Rattus norvegicus Fam98c – Family with sequence similarity 98, member C

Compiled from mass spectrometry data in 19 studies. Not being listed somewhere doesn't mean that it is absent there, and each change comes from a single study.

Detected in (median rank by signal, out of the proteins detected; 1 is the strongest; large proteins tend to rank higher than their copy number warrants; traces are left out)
  prostate [#1600 of 3900 (1 study)]
  NR8383 cells [#2100 of 6000 (1 study)]
  spinal cord [#2200 of 6700 (2 studies, 1300 to 3100)]
  skeletal muscle [#1800 of 3400 (1 study)]
  INS-1E cells [#3400 of 10000 (1 study)]
  kidney [#3000 of 7300 (3 studies, 2800 to 3500)]
  heart primordium [#3000 of 7200 (1 study)]
  cerebellum molecular layer [#2600 of 5100 (1 study)]
  testis [#2800 of 5600 (1 study)]
  kidney tubules [#3000 of 5900 (1 study)]
  cerebellar white matter [#3000 of 4900 (1 study)]
  cultured neuronal cells [#3400 of 6300 (1 study)]
  hippocampus [#4100 of 8500 (2 studies, 3700 to 4400)]
  right ventricle [#3300 of 5300 (1 study)]
  left ventricle [#3400 of 5400 (1 study)]
  submandibular gland [#3200 of 4700 (1 study)]
  right atrium [#3600 of 5700 (1 study)]
  glomerulus [#3700 of 6200 (1 study)]
  primitive heart tube [#4100 of 7100 (1 study)]
  left atrium [#3700 of 5600 (1 study)]
  bone marrow mesenchymal stromal cells [#4400 of 7300 (1 study)]
  heart [#4200 of 6700 (1 study)]

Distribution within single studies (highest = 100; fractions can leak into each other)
  skeletal muscle 100, testis 57, kidney 53, lung 20
  fractions of INS-1E cells: cytoplasm 100, whole 53, membranes 51, nucleus 15

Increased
  membrane-enriched fraction of rat L6 myoblast cell line differentiated into myotubes | 3 days of differentiation vs undifferentiated myoblasts | 1.6-fold (n=3)
  membrane-enriched fraction of rat L6 myoblast cell line differentiated into myotubes | 7-day myotubes vs undifferentiated myoblasts | 2.3-fold (n=3)

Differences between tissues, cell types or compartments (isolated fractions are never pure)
  Rattus norvegicus INS-1E cells | nucleus vs total lysate | 3.6-fold lower (n=3)
  Rattus norvegicus | lung vs kidney | 2.8-fold lower (n=4)
  Rattus norvegicus | leg muscle vs kidney | 1.9-fold higher (n=4)